== Pacsin1 – Protein kinase C and casein kinase substrate in neurons protein 1, Rattus norvegicus [Q9Z0W5] ==

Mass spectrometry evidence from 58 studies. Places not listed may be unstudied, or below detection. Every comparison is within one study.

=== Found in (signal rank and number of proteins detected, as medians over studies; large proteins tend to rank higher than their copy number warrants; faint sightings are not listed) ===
visual cortex — rank 28 of 1900 (1 study)
lateral septum — rank 63 of 3800 (1 study)
medial prefrontal cortex — rank 82 of 4500 (1 study)
neocortex — rank 96 of 3300 (1 study)
nucleus accumbens — rank 150 of 5900 (2 studies, 84 to 220)
frontal cortex — rank 160 of 5800 (2 studies, 130 to 190)
hippocampus — rank 130 of 4000 (11 studies, middle half 96 to 160)
cerebellum molecular layer — rank 170 of 5100 (1 study)
cerebellar white matter — rank 180 of 4900 (1 study)
medial amygdala — rank 200 of 4500 (1 study)
cerebral cortex — rank 190 of 3900 (1 study)
brain — rank 210 of 3200 (9 studies, middle half 100 to 280)
retina — rank 83 of 520 (2 studies, 59 to 110)
spinal cord — rank 370 of 5500 (4 studies, 260 to 480)
spinal dorsal horn — rank 230 of 1700 (1 study)
neurointermediate lobe of pituitary — rank 740 of 7400 (2 studies, 720 to 760)
cortical neurons — rank 700 of 4700 (1 study)
right ventricle — rank 340 of 1000 (1 study)
trigeminal ganglion — rank 980 of 4800 (1 study)
PC12 cells — rank 900 of 3600 (3 studies, 650 to 1600)
cultured neuronal cells — rank 1600 of 6300 (1 study)
spleen — rank 1400 of 2600 (1 study)
INS-1 cells — rank 2200 of 5000 (1 study)
kidney tubules — rank 2400 of 5900 (1 study)
kidney — rank 2700 of 7600 (2 studies, 2500 to 3000)
cochlea — rank 1400 of 2000 (1 study)
INS-1 832/13 cells — rank 2000 of 3200 (1 study)
INS-1E cells — rank 3600 of 10000 (1 study)

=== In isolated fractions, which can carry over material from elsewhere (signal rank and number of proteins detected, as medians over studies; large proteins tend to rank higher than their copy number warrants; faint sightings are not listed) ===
hippocampus, synaptoneurosomes — rank 57 of 3800 (1 study)
prefrontal cortex, non-synaptic mitochondria — rank 51 of 960 (1 study)
frontal cortex, synaptosomes — rank 170 of 6700 (1 study)
prefrontal cortex, synaptosol — rank 64 of 850 (1 study)
hippocampus, synaptosomes — rank 120 of 2100 (1 study)
striatum, membranes — rank 130 of 2400 (1 study)
prefrontal cortex, cytosol — rank 120 of 1200 (2 studies)
cultured neurons, membranes — rank 170 of 2300 (1 study)
prefrontal cortex, synaptosomes — rank 160 of 1800 (1 study)
cultured neuronal cells, culture medium — rank 810 of 2900 (1 study)
INS-1E cells, cytoplasm — rank 1400 of 6800 (1 study)

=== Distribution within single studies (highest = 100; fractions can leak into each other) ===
brain 100, spleen 6, kidney 2
fractions of INS-1E cells: cytoplasm 100, whole 23, membranes 3, nucleus 1

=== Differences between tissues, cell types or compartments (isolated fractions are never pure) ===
Rattus norvegicus brain | synaptic vesicle fraction vs synaptosome fraction | 28x lower (n=3)
Rattus norvegicus | brain vs liver | quantified only in brain (n=3)
Rattus norvegicus INS-1E cells | cytoplasm vs total lysate | 3.2x higher (n=3)
Rattus norvegicus INS-1E cells | membrane fraction vs total lysate | 9.2x lower (n=3)
Rattus norvegicus INS-1E cells | nucleus vs total lysate | 20x lower (n=3)
Rattus norvegicus | tubules vs glomeruli, after ex vivo perifusion | 6.6x higher (n=3)